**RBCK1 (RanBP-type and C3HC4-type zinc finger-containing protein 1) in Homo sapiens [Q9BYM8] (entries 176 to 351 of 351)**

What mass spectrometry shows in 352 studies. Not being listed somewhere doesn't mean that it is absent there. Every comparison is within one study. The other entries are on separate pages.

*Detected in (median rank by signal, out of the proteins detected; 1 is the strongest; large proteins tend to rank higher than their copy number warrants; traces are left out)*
* endothelial colony forming cells | #4500 of 8300 (1 study)
* CD34+ hematopoietic stem/progenitor cells | #4100 of 7000 (1 study)
* SH-SY5Y cells | #4600 of 8400 (7 studies, 3500 to 5800)
* RS4;11 cells | #3800 of 5800 (1 study)
* MM.1S cells | #4400 of 7600 (2 studies, 4200 to 4600)
* umbilical vein endothelial cells | #4000 of 6500 (1 study)
* A549 cells (Homo sapiens with Influenza A virus) | #4700 of 8800 (2 studies, 3700 to 5600)
* iPSC-derived retinal pigment epithelium | #4300 of 7600 (1 study)
* CD8+ CAR-T cells | #4000 of 6400 (1 study)
* embryoid bodies | #4300 of 7200 (1 study)
* esophagus | #3900 of 6000 (1 study)
* U937 cells | #4000 of 6400 (1 study)
* BJ-5ta cells | #4000 of 6400 (1 study)
* induced neurons | #4400 of 7600 (3 studies, 3000 to 5700)
* HFF-1 cells | #3700 of 5400 (3 studies, 1300 to 3800)
* mammary xenograft tumor (Homo sapiens with Mus musculus) | #4600 of 8100 (1 study)
* dermal microvascular endothelial cells | #4200 of 6700 (2 studies, 3700 to 4600)
* CD4+ T cells | #4500 of 7700 (2 studies, 3800 to 5100)
* T-ALL cells | #4400 of 7500 (1 study)
* Huh7 cells | #4600 of 8200 (5 studies, 3000 to 6000)
* RCC4 cells | #4100 of 6300 (1 study)
* OCI-Ly1 cells | #4600 of 7900 (1 study)
* BT-549 cells | #4400 of 7200 (2 studies, 3900 to 4800)
* kidney tubulointerstitium | #4200 of 6800 (1 study)
* K562 cells | #4600 of 8100 (3 studies, 3600 to 4800)
* A2780 cells | #4500 of 7600 (2 studies, 3900 to 5000)
* HL-60 cells | #3900 of 5700 (1 study)
* Ramos cells | #4300 of 6700 (2 studies, 3900 to 4600)
* IMR-90 cells | #4500 of 7500 (1 study)
* U2OS cells | #4600 of 7600 (5 studies, 4300 to 5500)
* SK-MEL-2 cells | #4200 of 6600 (1 study)
* EBC-1 cells | #4400 of 7100 (1 study)
* HCCLM3 cells | #4000 of 5800 (1 study)
* giant cell tumor of bone cells | #4400 of 7000 (1 study)
* MOLM-13 cells | #4600 of 7600 (2 studies, 3800 to 5400)
* GP2d cells | #4300 of 6700 (1 study)
* A549 cells (Homo sapiens with Simian adenovirus Y25 with Severe acute respiratory syndrome coronavirus 2) | #4300 of 6400 (1 study)
* embryonic stem cells | #5100 of 8900 (1 study)
* MCF-7 cells | #4800 of 8000 (6 studies, 3500 to 5800)
* cultured cancer cells | #4900 of 8300 (1 study)
* OCI-AML3 cells | #4200 of 6000 (1 study)
* HaCaT cells (Homo sapiens with Human alphaherpesvirus 1) | #4400 of 6600 (1 study)
* metastatic pancreatic ductal adenocarcinoma tumor | #4500 of 7000 (1 study)
* HPAC cells | #4300 of 6100 (1 study)
* pancreatic islets | #4600 of 6900 (1 study)
* prefrontal cortex | #5100 of 8500 (1 study)
* cerebral organoids | #4600 of 6900 (2 studies, 4100 to 5200)
* jejunal enteroids | #4600 of 6700 (1 study)
* TIG-3 cells | #4600 of 6700 (1 study)
* KM12C cells | #4600 of 6800 (1 study)
* glioblastoma cells | #4800 of 7200 (3 studies, 3700 to 4900)
* TT cells | #5100 of 8100 (1 study)
* exocrine pancreas | #4600 of 6700 (1 study)
* iPSC-derived neuronal cells | #4900 of 7600 (1 study)
* MEL202 R625G-DEG cells | #5100 of 7900 (1 study)
* HMy2.C1R cells | #5000 of 7700 (1 study)
* WM239A cells | #4800 of 7200 (1 study)
* SK-N-BE(2) cells | #5000 of 7600 (1 study)
* iPSC-derived cardiomyocytes | #5400 of 8800 (2 studies, 3800 to 7000)
* SEM cells | #5200 of 8100 (1 study)
* induced pluripotent stem cells | #5200 of 7800 (4 studies, 3700 to 5400)
* Ewing sarcoma cells | #5100 of 7300 (1 study)
* 1BR3-hTERT cells | #5100 of 7400 (1 study)
* iPSC-derived dopaminergic neurons | #5600 of 8800 (1 study)
* MCF7 and T47D cells | #5200 of 7400 (1 study)
* prostate cancer cells | #6100 of 9600 (1 study)
* COR-L24 cells | #5700 of 8500 (1 study)
* DLD-1 cells | #5900 of 8900 (3 studies, 2100 to 5900)
* iPSC-derived neural cells | #5700 of 8300 (1 study)

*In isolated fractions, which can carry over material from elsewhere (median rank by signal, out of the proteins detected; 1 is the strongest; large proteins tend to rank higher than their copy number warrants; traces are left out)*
* fibroblasts, cytosol | #1800 of 6100 (1 study)

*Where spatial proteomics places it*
* cytosol | U2OS cells, SGBS preadipocytes, THP-1 cells, CFBE41o- cells, A549 cells

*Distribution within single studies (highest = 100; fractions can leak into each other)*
* SK-BR-3 cells 100, HCC1937 cells 80, HCC70 cells 75, HCC1187 cells 74, down to HCC1954 cells 54
* SUM185PE cells 100, HCC1937 cells 67, MDA-MB-231 cells 62, MDA-MB-453 cells 54, down to HCC2157 cells 31
* foreskin fibroblasts 100, induced pluripotent stem cells 44, embryoid bodies 33
* SK-MEL-3 cells 100, RPMI-7951 cells 92, A375 cells 75, G-361 cells 53, down to SK-MEL-1 cells 38
* fractions of trophectoderm stem cells: nanovesicles 100, whole 39
* HepG2 cells 100, SNU-387 cells 83, HLF cells 75, HLE cells 70, down to PLC/PRF/5 cells 11
* AsPC-1 cells 100, SW1990 cells 91, MIA PaCa-2 cells 42, HPAC cells 36, down to Panc 10.05 cells 10
* HepG2 cells 100, SNU-387 cells 82, PH5CM-LTb1 cells 76, PH5CH-LTm cells 75, down to PLC/PRF/5 cells 11

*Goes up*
* wild-type IFN-beta 10x vs mock — human A549 lung epithelial cells carrying an ISG15-promoter Renilla reporter (AIR cells) — 1.8-fold (n=3)
* IFN-beta deltaS13 1x vs mock — human A549 lung epithelial cells carrying an ISG15-promoter Renilla reporter (AIR cells) — 1.7-fold (n=3)
* IFN-beta deltaS13 10x vs mock — human A549 lung epithelial cells carrying an ISG15-promoter Renilla reporter (AIR cells) — 2.5-fold (n=3)
* TL12-186 (3 µM, 20 h) vs DMSO — washed human blood platelets incubated in platelet-rich plasma — 1.4-fold (n=3)
* interferon gamma vs untreated — cultured human brain endothelial cells — 2.3-fold (n=3)
* SARS-CoV-2 infection (24 h) vs mock — human Calu-3 cells — 1.7-fold (n=3)
* ancestral SARS-CoV-2 (3 days) vs UV-inactivated ancestral virus — human Calu-3 lung adenocarcinoma cells — 1.4-fold (n=3)
* ancestral SARS-CoV-2 (3 days) vs not infected — human Calu-3 lung adenocarcinoma cells — 1.4-fold (n=3)
* alpha variant SARS-CoV-2 (3 days) vs not infected — human Calu-3 lung adenocarcinoma cells — 1.4-fold (n=3)
* alpha variant SARS-CoV-2 (7 days) vs not infected — human Calu-3 lung adenocarcinoma cells — 1.4-fold (n=3)
* interferon gamma vs untreated — cultured human cardiac endothelial cells — 2.2-fold (n=3)
* 100 U interferon-beta vs vehicle at time point 7 — primary human CD4 T cells — 1.7-fold (n=4)
* 1000 U interferon-beta vs vehicle at time point 7 — primary human CD4 T cells — 1.7-fold (n=4)
* interferon gamma (600 ng/ml, 48 h) vs DMSO vehicle control — colorectal cancer patient-derived organoid cells expanded in culture — 3-fold (n=3)
* toxic epidermal necrolysis vs healthy skin — pan-cytokeratin-positive keratinocytes laser-microdissected from FFPE skin biopsies of people — 1.5-fold (n=5)
* gefitinib-resistant HCC827/GR vs parental HCC827 — human HCC827 lung adenocarcinoma cells — 1.6-fold (n=3)
* auxin-induced UPF1 depletion (15 h) vs DMSO — human HCT116 cells with auxin-inducible degron-tagged UPF1 — 2.3-fold (n=5)
* auxin-induced UPF1 depletion (18 h) vs DMSO — human HCT116 cells with auxin-inducible degron-tagged UPF1 — 2.8-fold (n=5)
* auxin-induced UPF1 depletion (24 h) vs DMSO — human HCT116 cells with auxin-inducible degron-tagged UPF1 — 2.3-fold (n=4)
* doxycycline-induced SPG7 E409Q vs uninduced (DMSO) — human HEK cells with inducible His-tagged SPG7 — 1.6-fold (n=5)
* chronic heat stress 39 °C for 4 days vs 37 °C, Hsp90α knockout — human HEK293T cells — 1.6-fold (n=3)
* PHD2 and GSTP1 double knockout vs control — human HT29 colorectal cancer cells — 2.5-fold (n=3)
* interferon gamma vs untreated — cultured human umbilical vein endothelial cells — 2.2-fold (n=3)
* day 8 vs day 0 of neuronal differentiation — H9 human embryonic stem cells differentiating into induced neurons by NGN2 induction — 1.6-fold (n=2)
* day 10 vs day 0 of neuronal differentiation — H9 human embryonic stem cells differentiating into induced neurons by NGN2 induction — 1.6-fold (n=2)
* day 12 vs day 0 of neuronal differentiation — H9 human embryonic stem cells differentiating into induced neurons by NGN2 induction — 1.6-fold (n=2)
* day 17 of differentiation vs day 0 — human induced pluripotent stem cells differentiated into keratinocytes in culture — 2.4-fold (n=5)
* day 7 of neuronal differentiation vs undifferentiated iPSCs — human KOLF2.1J iPSCs differentiated into neurons in culture — 1.6-fold (n=5)
* day 14 of neuronal differentiation vs undifferentiated iPSCs — human KOLF2.1J iPSCs differentiated into neurons in culture — 2.3-fold (n=5)
* day 21 of neuronal differentiation vs undifferentiated iPSCs — human KOLF2.1J iPSCs differentiated into neurons in culture — 1.9-fold (n=5)
* day 28 of neuronal differentiation vs undifferentiated iPSCs — human KOLF2.1J iPSCs differentiated into neurons in culture — 1.5-fold (n=5)
* differentiation day 4 (96 h) vs proliferating myoblasts (day -1) — immortalized human KM155C25 skeletal muscle satellite cells — 1.3-fold (n=3)
* interferon gamma vs untreated — cultured human liver endothelial cells — 1.9-fold (n=3)
* interferon gamma vs untreated — cultured human lung endothelial cells — 2.1-fold (n=3)
* long-term estrogen-deprived (LTED) vs parental, both serum-starved and unstimulated — human MCF7 breast cancer cells — 1.6-fold (n=3)
* long-term estrogen-deprived (LTED) cells in their own estrogen-free medium vs parental cells in normal medium — human MCF7 breast cancer cells — 1.7-fold (n=3)
* long-term estrogen deprivation vs parental regular medium — human MCF7 breast cancer cells — 1.6-fold (n=3)
* palbociclib (7 days) vs DMSO, in serum-containing medium — human MDA-MB-231 breast cancer cells — 1.4-fold (n=2)
* palbociclib (7 days) vs DMSO, serum-free medium for the last 24 h — human MDA-MB-231 breast cancer cells — 1.3-fold (n=3)
* TR-57 (150 nM, 48 h) vs DMSO vehicle — human MDA-MB-231 triple-negative breast cancer cells — 2.7-fold (n=11)
* crenolanib plus HPI-1 combination vs DMSO control — human MOLM-14 acute myeloid leukemia cells — 1.3-fold (n=3)
* IFN-γ (24 h) vs no IFN-γ, both with negative control siRNA — human NCI-H1944 lung adenocarcinoma cells — 1.4-fold (n=3)
* IFN-γ (48 h) vs no IFN-γ, both with negative control siRNA — human NCI-H1944 lung adenocarcinoma cells — 1.8-fold (n=3)
* IFN-γ (24 h) vs no IFN-γ, both with PTP4A1 siRNA — human NCI-H1944 lung adenocarcinoma cells — 1.5-fold (n=3)
* IFN-γ (48 h) vs no IFN-γ, both with PTP4A1 siRNA — human NCI-H1944 lung adenocarcinoma cells — 2.2-fold (n=3)
* DOT1L inhibitor plus EZH2 inhibitor vs DMSO — human OCI-Ly8 diffuse large B cell lymphoma cells — 1.5-fold (n=4)
* PC3 prostate cancer cells vs benign RWPE-1 cells, both in MEM — human PC3 prostate cancer cells vs human RWPE-1 benign prostate epithelial cells — 4.1-fold (n=3)
* compound T (48 h) vs DMSO — human PC3 cells — 1.6-fold (n=3)
* β-boswellic acid (50 µM, 48 h) vs untreated — human PC-3 prostate cancer cells — 3-fold (n=3)
* day 8 vs day 0 of neuronal induction, 2D culture — human ReNcell neural stem cells differentiated into neurons — 2.9-fold (n=2)
* day 18 vs day 0 of neuronal induction, 2D culture — human ReNcell neural stem cells differentiated into neurons — 1.8-fold (n=2)
* SW620 vs SW480 cells — human SW620 colorectal adenocarcinoma cells vs human SW480 colorectal adenocarcinoma cells — 1.5-fold (n=3)
* tRNALeu(TAA) transfection vs no tRNA, both with 100 nM camptothecin — human TOV-112D ovarian cancer cells treated with transfection reagent — 2-fold (n=3)
* DON vs untreated — human U1 promonocytic cells latently infected with HIV-1 — 1.4-fold (n=3)
* DON plus prostratin vs untreated — human U1 promonocytic cells latently infected with HIV-1 — 1.6-fold (n=3)

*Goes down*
* CR-1-31-B (10 nM, 36 h) vs DMSO — human A375 melanoma cells — 2-fold (n=4)
* embryoid bodies vs iPSCs — embryoid bodies differentiated from human hi12 iPSCs vs human hi12 induced pluripotent stem cells — 1.3-fold (n=3)
* neoplastic parenchyma vs histologically healthy acinar parenchyma — microdissected parenchymal regions of pancreas from pancreatic ductal adenocarcinoma patients — 2.7-fold (n=9)
* 5 µM FRB44 vs untreated — patient-derived GNS166 glioma stem cells cultured as adherent neural stem cell cultures — 1.9-fold (n=4)
* KRAS G13D vs wild-type KRAS expression — human HEK293 Flp-In T-REx cells with tetracycline-induced KRAS-APEX2 fusion — 1.6-fold (n=3)
* iPSC 201B7 vs parental dermal fibroblasts — human induced pluripotent stem cells 201B7 vs human dermal fibroblasts HDF1388 in culture — 3.8-fold (n=3)
* day 7 of differentiation vs day 0 iPSCs — human Ff-I01 iPSCs differentiated into hepatocyte-like cells in 2D culture — 2.1-fold (n=3)
* day 9 of differentiation vs day 0 iPSCs — human Ff-I01 iPSCs differentiated into hepatocyte-like cells in 2D culture — 1.7-fold (n=3)
* day 11 of differentiation vs day 0 iPSCs — human Ff-I01 iPSCs differentiated into hepatocyte-like cells in 2D culture — 2-fold (n=3)
* day 13 of differentiation vs day 0 iPSCs — human Ff-I01 iPSCs differentiated into hepatocyte-like cells in 2D culture — 2.8-fold (n=3); this study has 2 more such comparisons
* CDS2 knockout vs control sgRNA — human K562 leukemia cells — 1.7-fold (n=4)
* PUM2 siRNA vs non-targeting siRNA — human KGN granulosa tumor cells — 1.6-fold (n=3)
* co-culture with neural progenitor cells vs spheroids alone — human MCF-7 breast cancer cells FACS-sorted from 3D spheroids — 1.7-fold (n=4)
* tamoxifen-resistant (TAMR) vs parental, both serum-starved and unstimulated — human MCF7 breast cancer cells — 1.7-fold (n=3)
* 5 uM brequinar (7 days) vs DMSO — human PaTu-8902 pancreatic cancer cells — 1.4-fold (n=3)
* JNJ-64619178 plus indisulam (96 h) vs DMSO — human PSN1 pancreatic cancer cells — 1.6-fold (n=8)
* 3D culture vs 2D culture — human SK-HEP-1 hepatocellular carcinoma cells — 1.5-fold (n=4)
* TBXT-inhibiting DARPin D4 vs control DARPin E3_5, both with non-targeting sgRNA — human UM-Chor1 chordoma cells expressing Cas9 — 1.9-fold (n=3)
* TBXT-inhibiting DARPin D4 vs control DARPin E3_5, both with IGFBP3 knockout — human UM-Chor1 chordoma cells expressing Cas9 — 1.5-fold (n=3)
* reconditioning with whole blood vs decellularized — tissue-engineered human veins — 1.3-fold (n=15)

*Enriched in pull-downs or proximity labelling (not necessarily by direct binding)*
* biotinylated TNF pulldown vs unlabeled TNF control — TNF receptor complexes pulled down with TNF from human BLM melanoma cells — 41-fold (n=2)
* APEX2-ULK1 vs APEX2 alone, both with non-targeting siRNA — APEX2 proximity-labelling streptavidin pull-downs from human HEK293 Flp-In T-REx cells — 3.9-fold (n=3)
* APEX2-ULK1 vs APEX2 alone, both with FIP200 siRNA — APEX2 proximity-labelling streptavidin pull-downs from human HEK293 Flp-In T-REx cells — 2.5-fold (n=3)
* ubiquitin pull-down vs empty beads — Strep-Tactin pull-downs from human HEK293T cell lysate — quantified only in ubiquitin (n=3)
* Strep-tagged ubiquitin pull-down vs empty beads — Strep-Tactin pull-downs from human HEK293T whole cell extract — quantified only in Ub wild type (n=3)
* AFG3L2 E408Q-His pull-down vs cells without His-tagged bait — anti-His pull-downs from human HEK293T Flp-In T-REx cells after DSP cross-linking and digitonin lysis — 2.3-fold (n=4)
* wild-type SGTA-BioID2 vs Myc-BioID2 — streptavidin pull-downs of biotinylated proteins from SGTA-knockout human HepG2 cells expressing BioID2 fusions — quantified only in SGTA wild-type (n=3)
* E273T envelope pull-down vs control pull-down — anti-FLAG pull-downs from human Huh7 cells expressing FLAG-tagged dengue virus envelope protein — quantified only in Huh7 E273T (n=3)
* biotinylated TNF pulldown vs unlabeled TNF control — TNF receptor complexes pulled down with TNF from human melanoma cells — 19-fold (n=3)
* UltraID-inactive HOIP vs UltraID-P2A-inactive HOIP (free UltraID) — streptavidin pull-downs of biotinylated proteins from human T cells — 110-fold (n=2)
* UltraID-wild-type HOIP vs cells without UltraID — streptavidin pull-downs of biotinylated proteins from human T cells — quantified only in UltraID-wt HOIP (n=2)
* NS2A BioID vs negative control — BioID proximity-labelled proteins from human T-REx HEK293 cells — 6-fold (n=3)
* APEX2-ULK1 wild type vs APEX2 alone, both tethered to mitochondria — APEX2 proximity-labelling streptavidin pull-downs from human U2OS Flp-In T-REx cells expressing mitochondria-anchored FRB-FIS1 — 3.8-fold (n=3)

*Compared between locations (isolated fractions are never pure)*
* nucleus vs cytosol, resting cells — Homo sapiens CD4+ T cells — 3.9-fold lower (n=3)
* membrane/organelle fraction vs cytosol, resting cells — Homo sapiens CD4+ T cells — 3-fold lower (n=3)
* fibroblasts vs iPSCs — Homo sapiens — 2.2-fold higher (n=3)
* foreskin fibroblasts vs HS980 embryonic stem cells — Homo sapiens — 1.6-fold higher (n=3)
* HepG2 cells vs PH5CH hepatocytes — Homo sapiens — 1.8-fold higher (n=3)
* RKO cells vs iPSCs — Homo sapiens — 1.5-fold lower (n=3)

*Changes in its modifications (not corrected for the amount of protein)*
* S272 phosphorylation (Q9BYM8): 10% serum (10 min) vs untreated — human ML-1 cells — 79-fold lower (n=4)
* Y330 phosphotyrosine (Q9BYM8): pirtobrutinib vs DMSO in wild-type BTK cells — human TMD8 lymphoma cells expressing BTK — 1.7-fold higher (n=2)
* Y330 phosphotyrosine (Q9BYM8): pirtobrutinib vs DMSO in BTK L528W cells — human TMD8 lymphoma cells expressing BTK — 1.6-fold higher (n=3)